Effect of ginseng secondary saponins on the heart lipidome of isoproterenol-injured rats

Rats were pretreated with ginseng total secondary saponins for four weeks, with isoproterenol given on the last two days to induce myocardial injury. Their hearts were compared with those of rats that received isoproterenol alone. Secondary saponins are partly deglycosylated ginsenosides from ginseng. Glycerophospholipids, glycerolipids and sphingomyelins were profiled by high-resolution LC-MS.

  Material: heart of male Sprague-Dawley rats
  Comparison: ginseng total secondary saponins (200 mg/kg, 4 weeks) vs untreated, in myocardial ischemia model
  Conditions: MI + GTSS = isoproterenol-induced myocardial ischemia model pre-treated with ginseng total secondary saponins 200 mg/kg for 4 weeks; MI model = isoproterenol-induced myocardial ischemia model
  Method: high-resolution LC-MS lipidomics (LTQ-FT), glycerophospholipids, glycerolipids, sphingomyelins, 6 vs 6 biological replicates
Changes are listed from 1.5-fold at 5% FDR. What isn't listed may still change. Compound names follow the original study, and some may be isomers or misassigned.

Of 150 compounds tested, 1 was higher and 10 lower in “MI + GTSS” than in “MI model”.

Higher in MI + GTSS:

| Name | Fold change |
| --- | --- |
| DG O-36:3 | 1.9× |

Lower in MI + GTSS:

| Metabolite | Fold change |
| --- | --- |
| LPC 14:0 | 3.9× |
| PI 36:1 | 3.8× |
| PI 34:2 | 3.5× |
| PI P-38:1 | 3.5× |
| PI 36:2 | 3.1× |
| PI 36:4 | 3.1× |
| PI 36:3 | 3× |
| LPI 20:4 | 2.9× |
| PI 38:5 | 2.5× |
| PI 42:0 | 2.3× |

The lower species are mostly phosphatidylinositols, across many chain compositions, together with lysophosphatidylinositol 20:4 and lysophosphatidylcholine 14:0. In this respect pretreated hearts resemble uninjured hearts. Because many species of one class move together, a class-specific extraction or ionization effect cannot be fully excluded.